# Amuc_2072 Rubrerythrin, Akkermansia muciniphila

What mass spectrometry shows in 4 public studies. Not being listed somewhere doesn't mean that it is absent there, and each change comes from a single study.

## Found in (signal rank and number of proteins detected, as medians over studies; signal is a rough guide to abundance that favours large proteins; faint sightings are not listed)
• feces (Mus musculus with Bacteroides caecimuris with Akkermansia muciniphila) | #180 of 3900 (1 study)
• cultured cells | #220 of 950 (2 studies, 41 to 400)

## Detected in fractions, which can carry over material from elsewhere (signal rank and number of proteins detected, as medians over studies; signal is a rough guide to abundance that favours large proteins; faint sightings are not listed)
• cultured cells, EV-free supernatant | #160 of 1000 (1 study)

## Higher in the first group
• feces of gnotobiotic mice colonized with Bacteroides caecimuris | added Akkermansia muciniphila vs Bacteroides caecimuris alone, in control mice | quantified only in wild type, +Akkermansia (n=6)
• feces of gnotobiotic mice colonized with Bacteroides caecimuris | added Akkermansia muciniphila vs Bacteroides caecimuris alone, in Hsp60-deleted mice | quantified only in Hsp60 deletion, +Akkermansia (n=6)

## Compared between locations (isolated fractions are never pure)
• secreted fractions of Akkermansia muciniphila culture medium | extracellular vesicles vs EV-free supernatant | quantified only in EV-free supernatant (n=3)